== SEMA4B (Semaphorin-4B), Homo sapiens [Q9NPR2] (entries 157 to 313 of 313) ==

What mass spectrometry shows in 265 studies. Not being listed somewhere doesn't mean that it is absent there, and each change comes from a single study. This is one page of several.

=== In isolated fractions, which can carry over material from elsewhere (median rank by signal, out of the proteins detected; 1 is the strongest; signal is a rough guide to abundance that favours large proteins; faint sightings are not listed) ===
blood serum, depleted of abundant proteins  #300 of 1100 (1 study)
cerebrospinal fluid, extracellular vesicles  #350 of 1300 (1 study)
HCT116 cells, culture medium  #490 of 2400 (2 studies, 420 to 560)
HT-29 cells, extracellular vesicles  #490 of 2300 (1 study)
pancreatic cancer cell lines, culture medium  #560 of 2900 (2 studies, 380 to 740)
HPDE cells, culture medium  #470 of 2000 (1 study)
T128 cells, cell surface  #560 of 2800 (1 study)
Man-13 embryonic stem cells, culture medium  #520 of 2300 (1 study)
HCC4018 cells, culture medium  #420 of 1500 (1 study)
SUIT-2 cells, culture medium  #490 of 1900 (1 study)
lung cancer cell lines, culture medium  #780 of 4100 (1 study)
pancreatic cancer cell lines, cell surface  #730 of 3600 (1 study)
BEL-1 cells, cell surface  #600 of 2300 (1 study)
MDA-MB-231 cells, culture medium  #660 of 2700 (1 study)
nasal epithelial cells, mucus  #800 of 4000 (1 study)
TOM-1 cells, cell surface  #620 of 2300 (1 study)
SEM cells, cell surface  #650 of 2400 (1 study)
LoVo cells, culture medium  #630 of 2100 (1 study)
bronchial epithelial cells, mucus  #870 of 4000 (1 study)
iPSC-derived astrocytes, culture medium  #810 of 3100 (1 study)
N/TERT keratinocytes, cell surface  #810 of 2800 (1 study)
L363 cells, cell surface  #860 of 3000 (1 study)
colorectal cancer cell lines, culture medium  #1100 of 4100 (1 study)
AMO-1 cells, cell surface  #990 of 3400 (1 study)
cancer-associated fibroblasts, culture medium  #1200 of 4100 (1 study)
A549 cells, early endosomes (Homo sapiens with Influenza A virus)  #1800 of 7400 (1 study)

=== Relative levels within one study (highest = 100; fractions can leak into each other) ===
upper aerodigestive tract cancer cell lines 100, kidney cancer cell lines 78, pancreas cancer cell lines 78, endometrium cancer cell lines 52, down to haematopoietic and lymphoid cancer cell lines 17
BT-549 cells 100, MCF7 cells 55, HCC70 cells 52, LCC2 cells 40, down to HCC1187 cells 31
HCC38 cells 100, MCF7 cells 84, HCC1143 cells 78, T47D cells 57, down to MDA-MB-157 cells 44
HCC1599 cells 100, BT-549 cells 83, HCC2157 cells 75, HCC1937 cells 63, down to MDA-MB-468 cells 47
HT-29 cells 100, induced pluripotent stem cells 60, RKO cells 7
REH cells cell surface 100, TOM-1 cells cell surface 73, SEM cells cell surface 49, BEL-1 cells cell surface 32, down to EBV B lymphoblastoid cells cell surface 7
P12-ICHIKAWA cells 100, CCRF-SB cells 93, MOLT-14 cells 91, COG-LL-356h cells 87, down to DND-41 cells 39
KYSE-270 cells 100, SU.86.86 cells 72, TT cells 54, COR-L24 cells 35
PANC-1 cells 100, AsPC-1 cells 29, SW1990 cells 9, MIA PaCa-2 cells 9, down to Panc 10.05 cells 3

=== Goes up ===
IFN-beta deltaS13 10x vs mock [human A549 lung epithelial cells carrying an ISG15-promoter Renilla reporter (AIR cells)]: 1.7× (n=3)
first postoperative day vs before surgery [serum of patients undergoing elective major surgery]: 2.1× (n=20)
ARDS vs healthy controls [serum from human adults]: 1.8× (n=5)
TNFa-mix vs untreated [human Caco-2 cells]: 2× (n=6)
V8 protease (24 h) vs vehicle control [culture medium of human HaCaT keratinocytes]: 2× (n=5)
PHD2 and GSTP1 double knockout vs control [human HT29 colorectal cancer cells]: 1.6× (n=3)
10 mM FAC vs untreated [human Huh7 hepatoma cells]: 2.2× (n=4)
10 mM FAC with copper vs untreated [human Huh7 hepatoma cells]: 2.2× (n=4)
iPSC 201B7 vs parental dermal fibroblasts [human induced pluripotent stem cells 201B7 vs human dermal fibroblasts HDF1388 in culture]: quantified only in iPSC (n=3)
passage 0 vs day 17 of differentiation [human induced pluripotent stem cells differentiated into keratinocytes in culture]: 1.7× (n=5)
day 13 of differentiation vs day 0 iPSCs [human Ff-I01 iPSCs differentiated into hepatocyte-like cells in 2D culture]: 2.7× (n=3)
CL1-5 cell line vs CL1-0 cell line [membrane proteins from human lung adenocarcinoma cell lines]: 4.2× (n=3)
A-83-01 vs no inhibitor, both with TGFb [human LX2 hepatic stellate cells]: 2.1× (n=3)
25% cell-free amniotic fluid vs none, both with TGFb [human LX2 hepatic stellate cells]: 1.8× (n=3)
metformin vs no metformin, both with IFN-gamma [human monocyte-derived macrophages]: 5× (n=8)
DOT1L inhibitor plus EZH2 inhibitor vs DMSO [human OCI-Ly18 diffuse large B cell lymphoma cells]: 1.5× (n=4)
DOT1L inhibitor plus EZH2 inhibitor vs DMSO [human OCI-Ly8 diffuse large B cell lymphoma cells]: 1.9× (n=4)
PC3 prostate cancer cells vs benign RWPE-1 cells, both in MEM [human PC3 prostate cancer cells vs human RWPE-1 benign prostate epithelial cells]: 4.6× (n=3)
IL-1β priming vs unprimed [conditioned medium of placenta-derived mesenchymal stromal cells from human donors]: 1.9× (n=3)
day 3 vs day 0 of neuronal induction, 2D culture [human ReNcell neural stem cells differentiated into neurons]: 2.2× (n=2)
day 8 vs day 0 of neuronal induction, 2D culture [human ReNcell neural stem cells differentiated into neurons]: 2.1× (n=2)
day 3 vs day 0 of neuronal induction, 3D culture [human ReNcell neural stem cells differentiated into neurons]: 1.5× (n=2)
day 8 vs day 0 of neuronal induction, 3D culture [human ReNcell neural stem cells differentiated into neurons]: 1.6× (n=2)
differentiation for 10 days vs undifferentiated, wild type [human SH-SY5Y neuroblastoma cells]: 1.7× (n=3)
hypoxia vs normoxia, both at pH 7.4 [human SW1222 colorectal cancer cells]: 2.3× (n=3)
hypoxia vs normoxia, both at pH 6.4 [human SW1222 colorectal cancer cells]: 3.2× (n=3)
acidic pH 6.4 vs pH 7.4, both in hypoxia [human SW1222 colorectal cancer cells]: 1.9× (n=3)
tRNALeu(TAA) transfection vs no tRNA, both with 100 nM camptothecin [human TOV-112D ovarian cancer cells treated with transfection reagent]: 2.3× (n=3)

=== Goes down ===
22Rv1 prostate cancer cells vs benign RWPE-1 cells, both in MEM [human 22Rv1 prostate cancer cells vs human RWPE-1 benign prostate epithelial cells]: quantified only in RWPE-1 MEM (n=3)
SARS-CoV-2 infection (24 h) vs uninfected [human A549-ACE2 cells]: 1.5× (n=2)
term vs second trimester gestation [extracellular vesicles isolated from human amniotic fluid]: 2.7× (n=6)
EBV infection (2 days) vs uninfected [primary B cells isolated from human peripheral blood and cultured]: 3× (n=3)
EBV infection (4 days) vs uninfected [primary B cells isolated from human peripheral blood and cultured]: 1.5× (n=3)
EBV infection (7 days) vs uninfected [primary B cells isolated from human peripheral blood and cultured]: 2.1× (n=3)
EBV infection (14 days) vs uninfected [primary B cells isolated from human peripheral blood and cultured]: 1.8× (n=3)
EBV infection (28 days) vs uninfected [primary B cells isolated from human peripheral blood and cultured]: 1.4× (n=3)
DZNep vs vehicle, mock-infected [primary normal human bronchial epithelial cells (NHBE) grown in culture]: 2.3× (n=6)
DZNep vs vehicle, SARS-CoV infected [primary normal human bronchial epithelial cells (NHBE) grown in culture]: 1.8× (n=6)
IFNα2a vs untreated [cell surface-enriched proteins from primary human CD14+ monocytes cultured overnight]: 1.4× (n=5)
subarachnoid hemorrhage vs control [cerebrospinal fluid from human patients]: 1.4× (n=4)
cortical organoids (IDMA medium) vs undifferentiated iPSCs [10-week cortical organoids differentiated from human induced pluripotent stem cells vs human induced pluripotent stem cells (UCLiOO017-A-1 line)]: 1.6× (n=3)
Torin vs DMSO [cultured human cells (FamC set)]: 1.3× (n=4)
STM METTL3 inhibitor vs DMSO [secreted proteins in conditioned medium of cultured human cells]: 1.5× (n=4)
embryoid body differentiation vs undifferentiated stem cells [embryoid bodies differentiated from human H9 embryonic stem cells vs human H9 embryonic stem cells]: 1.5× (n=3)
embryoid body differentiation vs undifferentiated stem cells [embryoid bodies differentiated from human HS980 embryonic stem cells vs human HS980 embryonic stem cells]: 1.9× (n=3)
gefitinib-resistant HCC827/GR vs parental HCC827 [human HCC827 lung adenocarcinoma cells]: 2.3× (n=3)
COX6B1 knockout vs wild type [human HEK293 cells]: quantified only in Wild type (n=3)
narciclasine (24 h) vs DMSO [human HMC3 microglial cells]: 1.8× (n=3)
elesclomol with CuCl2 vs vehicle (DMSO) [human HT-1080 fibrosarcoma cells]: 1.9× (n=3)
NCGC-6782 (1 µM, 24 h) vs DMSO [human HT-1080 cells]: 2.7× (n=4)
Inflachromene (5 days) vs untreated [proliferative early-passage human IMR90 lung fibroblasts]: 3.2× (n=3)
induced hepatocytes vs iPSCs, both control [induced hepatocytes differentiated from human iPSCs in culture vs human induced pluripotent stem cells]: 2.1× (n=5)
Ngn2-induced neurons (18 days) vs hiPSCs [human hiPSC-derived Ngn2-induced neurons vs human hiPSCs]: 1.9× (n=2)
day 7 of neuronal induction vs undifferentiated iPSCs [human iPSC-derived cells carrying doxycycline-inducible NGN2, cultured feeder-free]: quantified only in iPSC (n=3)
day 14 of neuronal induction vs undifferentiated iPSCs [human iPSC-derived cells carrying doxycycline-inducible NGN2, cultured feeder-free]: 3.2× (n=3)
day 17 of differentiation vs day 0 [human induced pluripotent stem cells differentiated into keratinocytes in culture]: 2.6× (n=5)
day 3 of neuronal differentiation vs undifferentiated iPSCs [human KOLF2.1J iPSCs differentiated into neurons in culture]: quantified only in day 0 (n=5)
day 14 of neuronal differentiation vs undifferentiated iPSCs [human KOLF2.1J iPSCs differentiated into neurons in culture]: 4.2× (n=5)
HSV-1 (MOI 0.1, 5 days) vs mock infection [human iPSC-derived (KOLF2.1J) neurons differentiated for 21 days]: 1.9× (n=3)
HSV-1 (MOI 1, 5 days) vs mock infection [human iPSC-derived (KOLF2.1J) neurons differentiated for 21 days]: 2.1× (n=3)
day 4 of differentiation vs day 0 iPSCs [human Ff-I01 iPSCs differentiated into hepatocyte-like cells in 2D culture]: 2.1× (n=2)
apical-out suspension culture vs Matrigel culture, both in differentiation medium for 6 days [human jejunal enteroids derived from adult stem cells]: 7.8× (n=4)
triciribine (24 h) vs DMSO (24 h) [human KASUMI-10 acute lymphoblastic leukemia cells]: 1.4× (n=4)
compound T (48 h) vs DMSO [human LNCaP cells]: 2.5× (n=3)
large cell neuroendocrine carcinoma vs adenocarcinoma [early-stage non-small cell lung cancer tumours]: 1.3× (n=10)
tamoxifen-resistant (TAMR) vs parental, both serum-starved and unstimulated [human MCF7 breast cancer cells]: 2.1× (n=3)
palbociclib (7 days) vs DMSO [serum-free culture medium of human MDA-MB-231 breast cancer cells]: 1.5× (n=3)
TR-57 (150 nM, 48 h) vs DMSO vehicle [human MDA-MB-231 triple-negative breast cancer cells]: 1.8× (n=11)
E14 (1 µM, 18 h) vs DMSO [human MM.1S multiple myeloma cells]: 1.5× (n=4)
IFN-γ (48 h) vs no IFN-γ, both with negative control siRNA [human NCI-H1944 lung adenocarcinoma cells]: 1.4× (n=3)
RMC-7977 (24 h) vs DMSO [human PANC-1 pancreatic cancer cells]: 2.7× (n=3)
RMC-7977 (168 h) vs DMSO [human PANC-1 pancreatic cancer cells]: 3.2× (n=3)
5 uM brequinar (7 days) vs DMSO [human PaTu-8902 pancreatic cancer cells]: 1.6× (n=3)
diclofenac (6 h) vs untreated [primary human hepatocytes in culture]: quantified only in untreated (n=3)
postoperative leakage vs no leakage, day 3 after surgery [postoperative abdominal drain fluid from patients after pancreatic surgery]: 1.9× (n=14)
recipients 4 weeks after transplantation vs donors before transplantation [urine of people in living kidney transplantation]: 2× (n=23)

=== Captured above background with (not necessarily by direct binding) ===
endocytosed biotinylated capture vs control capture, hypoxia [streptavidin pull-downs from patient-derived glioblastoma culture U3047MG]: quantified only in Endocytosed hypoxia (n=3)
surface-biotinylated capture vs control capture, normoxia [streptavidin pull-downs from human U87MG glioma cells]: quantified only in Surface normoxia (n=3)
endocytosed biotinylated capture vs control capture, normoxia [streptavidin pull-downs from human U87MG glioma cells]: quantified only in Endocytosed normoxia (n=3)
endocytosed biotinylated capture vs control capture, hypoxia [streptavidin pull-downs from human U87MG glioma cells]: quantified only in Endocytosed hypoxia (n=3)

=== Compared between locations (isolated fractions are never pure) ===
cultured fibroblasts vs cultured keratinocytes [Homo sapiens]: 6.9× lower (n=5)
exomeres vs extracellular vesicle pellet, 2D culture [conditioned medium of human DiFi colorectal cancer cells]: quantified only in Exomere 2D (n=3)
supermeres vs extracellular vesicle pellet, 2D culture [conditioned medium of human DiFi colorectal cancer cells]: quantified only in Supermere 2D (n=3)
HT-29 cells vs iPSCs [Homo sapiens]: 1.7× higher (n=3)
MoVes vs small EVs [extracellular vesicles from human MDA-MB-231 breast cancer cells]: 1.7× higher (n=3)
nucleus vs whole cell input [human neural stem cells]: 1.6× higher (n=4)
nucleus vs cytosol [human neural stem cells]: 1.6× higher (n=4)

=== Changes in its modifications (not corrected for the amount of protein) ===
S789 phosphorylation (Q9NPR2): 10% serum (10 min) vs untreated [human ML-1 cells]: 2.8× higher (n=4)
S793 phosphorylation (Q9NPR2): cisplatin for 24 h vs untreated, V5 control cells [human OVCAR5 ovarian cancer cells]: 1.9× lower (n=4)
S793 phosphorylation (Q9NPR2): USP7 inhibitor (4 h) vs untreated [human retinal pigment epithelial cells]: 1.4× lower (n=2)
S793 phosphorylation (Q9NPR2): okadaic acid vs untreated [human retinal pigment epithelial cells]: 1.4× lower (n=3)
S809 phosphorylation (Q9NPR2): MRTX1257 (24 h) vs DMSO [human NCI-H358 lung cancer cells]: 1.3× lower (n=4)
S809 phosphorylation (Q9NPR2): MRTX1257 (72 h) vs DMSO [human NCI-H358 lung cancer cells]: 1.3× lower (n=4)
S809 phosphorylation (Q9NPR2): vvDD-IL2 vaccinia virus infection vs mock [human PANC-1 pancreatic carcinoma cells]: 1.4× higher (n=4)
S813 phosphorylation (Q9NPR2): 10% serum (10 min) vs untreated [human BT-474 cells]: 13× lower (n=4)
S813 phosphorylation (Q9NPR2): 10% serum (10 min) vs untreated [human DLD-1 cells]: 2.3× higher (n=4)
S813 phosphorylation (Q9NPR2): 10% serum (10 min) vs untreated [human ML-1 cells]: 2.5× higher (n=4)
S818 phosphorylation (Q9NPR2): hypoxia and glucose deprivation vs normoxia and glucose-replete [human 5637 bladder cancer cells]: quantified only in 5637 normoxia (n=3)
S818 phosphorylation (Q9NPR2): 10% serum (10 min) vs untreated [human cardiac myocytes (HCM) in culture]: 13× lower (n=4)
S818 phosphorylation (Q9NPR2): 10% serum (10 min) vs untreated [human HaCaT cells]: 5.9× lower (n=4)
S818 phosphorylation (Q9NPR2): tamoxifen-resistant (TAMR) vs parental, both serum-starved and unstimulated [human MCF7 breast cancer cells]: 4.9× lower (n=3)
S818 phosphorylation (Q9NPR2): 10% serum (10 min) vs untreated [human MIA PaCa-2 cells]: 2.8× lower (n=4)
S818 phosphorylation (Q9NPR2): 10% serum (10 min) vs untreated [human ML-1 cells]: 1.9× lower (n=4)
S818 phosphorylation (Q9NPR2): MRTX1257 (24 h) vs DMSO [human SW837 colorectal cancer cells]: 1.5× lower (n=4)
S818 phosphorylation (Q9NPR2): hypoxia and glucose deprivation vs normoxia and glucose-replete [human T24 bladder cancer cells]: 4× lower (n=3)
S830 phosphorylation (Q9NPR2): bFGF (50 ng/ml, 5 min) vs PBS, both with DMSO pretreatment [human D425 medulloblastoma cells]: 1.6× higher (n=3)
S830 phosphorylation (Q9NPR2): bFGF (50 ng/ml, 5 min) vs PBS, both with Prostetin pretreatment [human D425 medulloblastoma cells]: 1.5× higher (n=3)
S830 phosphorylation (Q9NPR2): osimertinib-resistant AZR3 vs sensitive parental, both treated with 50 nM osimertinib for 1 h [human H1975 lung adenocarcinoma cells]: 2.3× higher (n=3)
S830 phosphorylation (Q9NPR2): osimertinib-resistant AZR4 vs sensitive parental, both treated with 50 nM osimertinib for 1 h [human H1975 lung adenocarcinoma cells]: 1.9× higher (n=3)
S830 phosphorylation (Q9NPR2): 10% serum (10 min) vs untreated [human HepG2 cells]: 1.6× higher (n=4)
S830 phosphorylation (Q9NPR2): PIM3 overexpression vs control [human liver cancer cells]: 1.8× lower (n=3)
S830 phosphorylation (Q9NPR2): 10% serum (10 min) vs untreated [human ML-1 cells]: 1.7× higher (n=4)
S830 phosphorylation (Q9NPR2): GLP-1 (100 nM) vs buffer with 10 mM glucose [human pancreatic islets from an organ donor]: 2.3× lower (n=4)
S830 phosphorylation (Q9NPR2): MRTX1257 (24 h) vs DMSO [human SW837 colorectal cancer cells]: 1.4× lower (n=4)
S830 phosphorylation (Q9NPR2): hypoxia and glucose deprivation vs normoxia and glucose-replete [human T24 bladder cancer cells]: 2.6× lower (n=3)
S830 phosphorylation (Q9NPR2): hypertonic shock for 5 min vs untreated control [human WTC11 induced pluripotent stem cells in pluripotency medium]: 4.6× lower (n=4)
S835 phosphorylation (Q9NPR2): MRTX1257 (72 h) vs DMSO [human NCI-H358 lung cancer cells]: 1.9× lower (n=4)
S835 phosphorylation (Q9NPR2): 10% serum (10 min) vs untreated [human HaCaT cells]: 25× higher (n=4)
S835 phosphorylation (Q9NPR2): 10% serum (10 min) vs untreated [human ML-1 cells]: 26× lower (n=4)
S835 phosphorylation (Q9NPR2): MRTX1257 (24 h) vs DMSO [human SW837 colorectal cancer cells]: 1.5× lower (n=4)
T769 phosphorylation (Q9NPR2): 10% serum (10 min) vs untreated [human ML-1 cells]: 16× higher (n=4)
T780 phosphorylation (Q9NPR2): 10% serum (10 min) vs untreated [human ML-1 cells]: 6.6× higher (n=4)